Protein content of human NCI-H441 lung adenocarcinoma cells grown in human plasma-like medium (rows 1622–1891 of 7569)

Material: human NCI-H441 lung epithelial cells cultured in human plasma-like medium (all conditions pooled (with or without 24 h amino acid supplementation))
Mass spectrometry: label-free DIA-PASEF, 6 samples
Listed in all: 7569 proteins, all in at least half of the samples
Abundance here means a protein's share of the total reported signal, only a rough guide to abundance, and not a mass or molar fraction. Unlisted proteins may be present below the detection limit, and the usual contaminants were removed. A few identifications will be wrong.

EPS8L2 (Epidermal growth factor receptor kinase substrate 8-like protein 2): 100 ppm; ACIN1 (Apoptotic chromatin condensation inducer in the nucleus): 100 ppm; MRPL16 (Large ribosomal subunit protein uL16m): 100 ppm; VASP (Vasodilator-stimulated phosphoprotein): 100 ppm; ALDH3B1 (Aldehyde dehydrogenase family 3 member B1): 100 ppm; FAM50A (Protein FAM50A): 100 ppm; HNMT (Histamine N-methyltransferase): 100 ppm; PRRC1 (Protein PRRC1): 100 ppm; LSM7 (U6 snRNA-associated Sm-like protein LSm7): 100 ppm; SUPT6H (Transcription elongation factor SPT6): 100 ppm; GMPR2 (GMP reductase 2): 100 ppm; PHF5A (PHD finger-like domain-containing protein 5A): 100 ppm; STUB1 (E3 ubiquitin-protein ligase CHIP): 100 ppm; NPC1 (NPC intracellular cholesterol transporter 1): 100 ppm; TMEM30A (Cell cycle control protein 50A): 100 ppm; CHCHD2 (Coiled-coil-helix-coiled-coil-helix domain-containing protein 2): 100 ppm; HTATSF1 (17S U2 SnRNP complex component HTATSF1): 100 ppm; RPL7L1 (Ribosomal protein uL30-like): 100 ppm; SSR3 (Translocon-associated protein subunit gamma): 100 ppm; CDH1 (Cadherin-1): 100 ppm; ZFPL1 (Zinc finger protein-like 1): 100 ppm.
CYB5R1 (NADH-cytochrome b5 reductase 1): 100 ppm; UBE2H (Ubiquitin-conjugating enzyme E2 H): 100 ppm; POLR1D (DNA-directed RNA polymerases I and III subunit RPAC2): 100 ppm; LNPEP (Leucyl-cystinyl aminopeptidase): 100 ppm; NCBP1 (Nuclear cap-binding protein subunit 1): 100 ppm; STX7 (Syntaxin-7): 100 ppm; RTRAF (RNA transcription, translation and transport factor protein): 100 ppm; SUMO1 (Small ubiquitin-related modifier 1): 100 ppm; IMPA1 (Inositol monophosphatase 1): 100 ppm; MET (Hepatocyte growth factor receptor): 100 ppm; RAF1 (RAF proto-oncogene serine/threonine-protein kinase): 100 ppm; TRMT10C (tRNA methyltransferase 10 homolog C): 100 ppm; LCP1 (Plastin-2): 100 ppm; COX5A (Cytochrome c oxidase subunit 5A, mitochondrial): 100 ppm; GLB1 (Beta-galactosidase): 100 ppm; MPDU1 (Mannose-P-dolichol utilization defect 1 protein): 100 ppm; IGF2BP3 (Insulin-like growth factor 2 mRNA-binding protein 3): 100 ppm; NCKAP1 (Nck-associated protein 1): 100 ppm; CASP3 (Caspase-3): 99 ppm; BAX (Apoptosis regulator BAX): 99 ppm; PC (Pyruvate carboxylase, mitochondrial): 99 ppm.
ERGIC1 (Endoplasmic reticulum-Golgi intermediate compartment protein 1): 99 ppm; ACOT9 (Acyl-coenzyme A thioesterase 9, mitochondrial): 99 ppm; TOLLIP (Toll-interacting protein): 99 ppm; FUS (RNA-binding protein FUS): 99 ppm; CIAO1 (Probable cytosolic iron-sulfur protein assembly protein CIAO1): 99 ppm; DDX54 (ATP-dependent RNA helicase DDX54): 99 ppm; PYCR3 (Pyrroline-5-carboxylate reductase 3): 99 ppm; ALDH6A1 (Methylmalonate-semialdehyde/malonate-semialdehyde dehydrogenase [acylating], mitochondrial): 99 ppm; SACM1L (Phosphatidylinositol-3-phosphatase SAC1): 99 ppm; MRPS6 (Small ribosomal subunit protein bS6m): 99 ppm; PIGS (GPI-anchor transamidase component PIGS): 99 ppm; RSU1 (Ras suppressor protein 1): 99 ppm; XPOT (Exportin-T): 98 ppm; GRSF1 (G-rich sequence factor 1): 98 ppm; ASL (Argininosuccinate lyase): 98 ppm; PURA (Transcriptional activator protein Pur-alpha): 98 ppm; C8orf82 (UPF0598 protein C8orf82): 98 ppm; OGFR (Opioid growth factor receptor): 98 ppm; ALDH5A1 (Succinate-semialdehyde dehydrogenase, mitochondrial): 98 ppm; DHODH (Dihydroorotate dehydrogenase (quinone), mitochondrial): 98 ppm; FHOD1 (FH1/FH2 domain-containing protein 1): 98 ppm.
COPS5 (COP9 signalosome complex subunit 5): 98 ppm; ATXN10 (Ataxin-10): 98 ppm; CDK11A (Cyclin-dependent kinase 11A): 98 ppm; DNAJC11 (DnaJ homolog subfamily C member 11): 98 ppm; TBL3 (Transducin beta-like protein 3): 98 ppm; ENPP4 (Bis(5'-adenosyl)-triphosphatase ENPP4): 97 ppm; CZIB (CXXC motif containing zinc binding protein): 97 ppm; UTP4 (U3 small nucleolar RNA-associated protein 4 homolog): 97 ppm; RASA1 (Ras GTPase-activating protein 1): 97 ppm; IVD (Isovaleryl-CoA dehydrogenase, mitochondrial): 97 ppm; FUCA2 (Plasma alpha-L-fucosidase): 97 ppm; WDR3 (WD repeat-containing protein 3): 97 ppm; HSPH1 (Heat shock protein 105 kDa): 97 ppm; GALK1 (Galactokinase): 97 ppm; HSDL2 (Hydroxysteroid dehydrogenase-like protein 2): 97 ppm; CNN3 (Calponin-3): 97 ppm; PAK1IP1 (p21-activated protein kinase-interacting protein 1): 97 ppm; CKAP5 (Cytoskeleton-associated protein 5): 97 ppm; MRPS27 (Small ribosomal subunit protein mS27): 97 ppm; YTHDF3 (YTH domain-containing family protein 3): 96 ppm; LMO7 (LIM domain only protein 7): 96 ppm.
RFT1 (Man(5)GlcNAc(2)-PP-dolichol translocation protein RFT1): 96 ppm; TBCB (Tubulin-folding cofactor B): 96 ppm; EXOSC6 (Exosome complex component MTR3): 96 ppm; SMARCA4 (SWI/SNF-related matrix-associated actin-dependent regulator of chromatin subfamily A member 4): 96 ppm; MBOAT7 (Membrane-bound acylglycerophosphatidylinositol O-acyltransferase MBOAT7): 96 ppm; MOB1A (MOB kinase activator 1A): 96 ppm; NUP54 (Nucleoporin p54): 96 ppm; COX20 (Cytochrome c oxidase assembly protein COX20, mitochondrial): 96 ppm; KRR1 (KRR1 small subunit processome component homolog): 96 ppm; DIS3 (Exosome complex exonuclease RRP44): 96 ppm; STX12 (Syntaxin-12): 96 ppm; SPTLC1 (Serine palmitoyltransferase 1): 95 ppm; EIF4A2 (Eukaryotic initiation factor 4A-II): 95 ppm; BOP1 (Ribosome biogenesis protein BOP1): 95 ppm; ATP6V1A (V-type proton ATPase catalytic subunit A): 95 ppm; METAP1 (Methionine aminopeptidase 1): 95 ppm; PTPRJ (Receptor-type tyrosine-protein phosphatase eta): 95 ppm; DNAJB6 (DnaJ homolog subfamily B member 6): 95 ppm; RO60 (RNA-binding protein RO60): 95 ppm; PUM1 (Pumilio homolog 1): 95 ppm; CEP135 (Centrosomal protein of 135 kDa): 95 ppm.
CUTA (Protein CutA): 95 ppm; STK10 (Serine/threonine-protein kinase 10): 95 ppm; OCLN (Occludin): 95 ppm; PDCD11 (Protein RRP5 homolog): 95 ppm; ACY1 (Aminoacylase-1): 94 ppm; MAP2K3 (Dual specificity mitogen-activated protein kinase kinase 3): 94 ppm; ME1 (NADP-dependent malic enzyme): 94 ppm; PIP4K2C (Phosphatidylinositol 5-phosphate 4-kinase type-2 gamma): 94 ppm; PPP1R12A (Protein phosphatase 1 regulatory subunit 12A): 94 ppm; CCAR1 (Cell division cycle and apoptosis regulator protein 1): 94 ppm; RAVER1 (Ribonucleoprotein PTB-binding 1): 94 ppm; PSMG1 (Proteasome assembly chaperone 1): 94 ppm; RANBP2 (E3 SUMO-protein ligase RanBP2): 94 ppm; LYN (Tyrosine-protein kinase Lyn): 94 ppm; PNN (Pinin): 94 ppm; CNBP (CCHC-type zinc finger nucleic acid binding protein): 94 ppm; COPS6 (COP9 signalosome complex subunit 6): 94 ppm; ACAT2 (Acetyl-CoA acetyltransferase, cytosolic): 94 ppm; FKBP8 (Peptidyl-prolyl cis-trans isomerase FKBP8): 94 ppm; RFC5 (Replication factor C subunit 5): 94 ppm; WDR81 (WD repeat-containing protein 81): 94 ppm.
CUL4B (Cullin-4B): 94 ppm; UNC45A (Protein unc-45 homolog A): 94 ppm; TSNAX (Translin-associated protein X): 94 ppm; QDPR (Dihydropteridine reductase): 94 ppm; MRPL9 (Large ribosomal subunit protein bL9m): 93 ppm; PTCD3 (Small ribosomal subunit protein mS39): 93 ppm; IK (Protein Red): 93 ppm; ABCF3 (ATP-binding cassette sub-family F member 3): 93 ppm; MYO18A (Unconventional myosin-XVIIIa): 93 ppm; LIN7C (Protein lin-7 homolog C): 93 ppm; GRK2 (Beta-adrenergic receptor kinase 1): 93 ppm; HSPA4L (Heat shock 70 kDa protein 4L): 93 ppm; ARL2 (ADP-ribosylation factor-like protein 2): 93 ppm; HTATIP2 (Protein HTATIP2): 93 ppm; TST (Thiosulfate sulfurtransferase): 93 ppm; EXOSC10 (Exosome complex component 10): 93 ppm; PGGT1B (Geranylgeranyl transferase type-1 subunit beta): 93 ppm; EIF2B5 (Translation initiation factor eIF2B subunit epsilon): 93 ppm; COPS2 (COP9 signalosome complex subunit 2): 92 ppm; CUL3 (Cullin-3): 92 ppm; XPO7 (Exportin-7): 92 ppm.
ITGB4 (Integrin beta-4): 92 ppm; GRB2 (Growth factor receptor-bound protein 2): 92 ppm; SF1 (Splicing factor 1): 92 ppm; COPS8 (COP9 signalosome complex subunit 8): 92 ppm; COPG2 (Coatomer subunit gamma-2): 92 ppm; LANCL1 (Glutathione S-transferase LANCL1): 92 ppm; DCTN2 (Dynactin subunit 2): 92 ppm; RPS15 (Small ribosomal subunit protein uS19): 92 ppm; AP3B1 (AP-3 complex subunit beta-1): 92 ppm; MGME1 (Mitochondrial genome maintenance exonuclease 1): 92 ppm; IMP3 (U3 small nucleolar ribonucleoprotein protein IMP3): 92 ppm; AP3M1 (AP-3 complex subunit mu-1): 92 ppm; HDGFL2 (Hepatoma-derived growth factor-related protein 2): 91 ppm; MAP2K4 (Dual specificity mitogen-activated protein kinase kinase 4): 91 ppm; TWF2 (Twinfilin-2): 91 ppm; EXOSC2 (Exosome complex component RRP4): 91 ppm; MRPS28 (Small ribosomal subunit protein bS1m): 91 ppm; HIBCH (3-hydroxyisobutyryl-CoA hydrolase, mitochondrial): 91 ppm; MTCH1 (Mitochondrial carrier homolog 1): 91 ppm; SNRNP40 (U5 small nuclear ribonucleoprotein 40 kDa protein): 91 ppm; KGD4 (Alpha-ketoglutarate dehydrogenase component 4): 91 ppm.
MRRF (Ribosome-recycling factor, mitochondrial): 91 ppm; NCK1 (SH2/SH3 adapter protein NCK1): 91 ppm; NDUFB7 (NADH dehydrogenase [ubiquinone] 1 beta subcomplex subunit 7): 90 ppm; TXLNA (Alpha-taxilin): 90 ppm; EDF1 (Endothelial differentiation-related factor 1): 90 ppm; NAGA (Alpha-N-acetylgalactosaminidase): 90 ppm; NUP133 (Nuclear pore complex protein Nup133): 90 ppm; GNG12 (Guanine nucleotide-binding protein G(I)/G(S)/G(O) subunit gamma-12): 90 ppm; ATP6V0D1 (V-type proton ATPase subunit d 1): 90 ppm; LAMC2 (Laminin subunit gamma-2): 90 ppm; NFYB (Nuclear transcription factor Y subunit beta): 90 ppm; SULT1A1 (Sulfotransferase 1A1): 90 ppm; DHRS4 (Dehydrogenase/reductase SDR family member 4): 90 ppm; RAP2C (Ras-related protein Rap-2c): 90 ppm; PRXL2A (Peroxiredoxin-like 2A): 90 ppm; POLD1 (DNA polymerase delta catalytic subunit): 90 ppm; PDIA5 (Protein disulfide-isomerase A5): 90 ppm; ANP32E (Acidic leucine-rich nuclear phosphoprotein 32 family member E): 90 ppm; BAG3 (BAG family molecular chaperone regulator 3): 90 ppm; HEBP1 (Heme-binding protein 1): 89 ppm; ADRM1 (Proteasomal ubiquitin receptor ADRM1): 89 ppm.
RPS27L (Ribosomal protein eS27-like): 89 ppm; LIMA1 (LIM domain and actin-binding protein 1): 89 ppm; LGMN (Legumain): 89 ppm; MAN2A1 (Alpha-mannosidase 2): 89 ppm; ATP6V0A1 (V-type proton ATPase 116 kDa subunit a 1): 89 ppm; SMAD2 (Mothers against decapentaplegic homolog 2): 89 ppm; ECPAS (Proteasome adapter and scaffold protein ECM29): 89 ppm; MCCC1 (Methylcrotonoyl-CoA carboxylase subunit alpha, mitochondrial): 89 ppm; ABCB7 (Iron-sulfur clusters transporter ABCB7, mitochondrial): 89 ppm; CDV3 (Protein CDV3 homolog): 89 ppm; ARFGEF1 (Brefeldin A-inhibited guanine nucleotide-exchange protein 1): 89 ppm; SNW1 (SNW domain-containing protein 1): 89 ppm; MT-ND4 (NADH-ubiquinone oxidoreductase chain 4): 89 ppm; WDR5 (WD repeat-containing protein 5): 88 ppm; ZYX (Zyxin): 88 ppm; GRWD1 (Glutamate-rich WD repeat-containing protein 1): 88 ppm; TMEM106B (Transmembrane protein 106B): 88 ppm; MTAP (S-methyl-5'-thioadenosine phosphorylase): 88 ppm; TTC1 (Tetratricopeptide repeat protein 1): 88 ppm; PNPT1 (Polyribonucleotide nucleotidyltransferase 1, mitochondrial): 88 ppm; RBM28 (RNA-binding protein 28): 88 ppm.
NCSTN (Nicastrin): 88 ppm; SRPK1 (SRSF protein kinase 1): 88 ppm; MRPL21 (Large ribosomal subunit protein bL21m): 88 ppm; GSDMD (Gasdermin-D): 88 ppm; UBAP2L (Ubiquitin-associated protein 2-like): 88 ppm; ARL6IP1 (ADP-ribosylation factor-like protein 6-interacting protein 1): 88 ppm; TRMT5 (tRNA (guanine(37)-N(1))-methyltransferase): 88 ppm; SUPV3L1 (ATP-dependent RNA helicase SUPV3L1, mitochondrial): 87 ppm; CLPB (Mitochondrial disaggregase): 87 ppm; CRK (Adapter molecule crk): 87 ppm; WDR18 (WD repeat-containing protein 18): 87 ppm; RPL39/RPL39P5 (Large ribosomal subunit protein eL39): 87 ppm; SCRIB (Protein scribble homolog): 87 ppm; MRPL34 (Large ribosomal subunit protein bL34m): 87 ppm; AP1M1 (AP-1 complex subunit mu-1): 86 ppm; OGT (UDP-N-acetylglucosamine--peptide N-acetylglucosaminyltransferase 110 kDa subunit): 86 ppm; FIP1L1 (Pre-mRNA 3'-end-processing factor FIP1): 86 ppm; MTX1 (Metaxin-1): 86 ppm; KLC1 (Kinesin light chain 1): 86 ppm; NAGK (N-acetyl-D-glucosamine kinase): 86 ppm; PHC2 (Polyhomeotic-like protein 2): 86 ppm.
FUT8 (Alpha-(1,6)-fucosyltransferase): 86 ppm; NUDT2 (Bis(5'-nucleosyl)-tetraphosphatase [asymmetrical]): 86 ppm; TPM1 (Tropomyosin alpha-1 chain): 86 ppm; CRKL (Crk-like protein): 86 ppm; TRIP6 (Thyroid receptor-interacting protein 6): 86 ppm; MTCH2 (Mitochondrial carrier homolog 2): 86 ppm; TKFC (Triokinase/FMN cyclase): 86 ppm; METAP2 (Methionine aminopeptidase 2): 86 ppm; FOXK1 (Forkhead box protein K1): 86 ppm; DTD1 (D-aminoacyl-tRNA deacylase 1): 86 ppm; CDCP1 (CUB domain-containing protein 1): 85 ppm; WDR12 (Ribosome biogenesis protein WDR12): 85 ppm; COA6 (Cytochrome c oxidase assembly factor 6 homolog): 85 ppm; PPP6C (Serine/threonine-protein phosphatase 6 catalytic subunit): 85 ppm; NME3 (Nucleoside diphosphate kinase 3): 85 ppm; RFC4 (Replication factor C subunit 4): 85 ppm; UTP18 (U3 small nucleolar RNA-associated protein 18 homolog): 85 ppm; PGP (Glycerol-3-phosphate phosphatase): 85 ppm; RBM25 (RNA-binding protein 25): 85 ppm; JPT1 (Jupiter microtubule associated homolog 1): 85 ppm; PPP2R5E (Serine/threonine-protein phosphatase 2A 56 kDa regulatory subunit epsilon isoform): 85 ppm.
ENAH (Protein enabled homolog): 85 ppm; IMUP (Immortalization up-regulated protein): 85 ppm; PQBP1 (Polyglutamine-binding protein 1): 85 ppm; FDPS (Farnesyl pyrophosphate synthase): 84 ppm; KDELR1 (ER lumen protein-retaining receptor 1): 84 ppm; OSTF1 (Osteoclast-stimulating factor 1): 84 ppm; PDS5A (Sister chromatid cohesion protein PDS5 homolog A): 84 ppm; DHX30 (ATP-dependent RNA helicase DHX30): 84 ppm; PPP1CC (Serine/threonine-protein phosphatase PP1-gamma catalytic subunit): 84 ppm; FTSJ3 (pre-rRNA 2'-O-ribose RNA methyltransferase FTSJ3): 84 ppm; SNX1 (Sorting nexin-1): 84 ppm; RPS29 (Small ribosomal subunit protein uS14): 84 ppm; NIT1 (Deaminated glutathione amidase): 84 ppm; NDUFAF3 (NADH dehydrogenase [ubiquinone] 1 alpha subcomplex assembly factor 3): 84 ppm; PPID (Peptidyl-prolyl cis-trans isomerase D): 84 ppm; HGH1 (Protein HGH1 homolog): 84 ppm; CFL2 (Cofilin-2): 84 ppm; DCUN1D1 (DCN1-like protein 1): 84 ppm.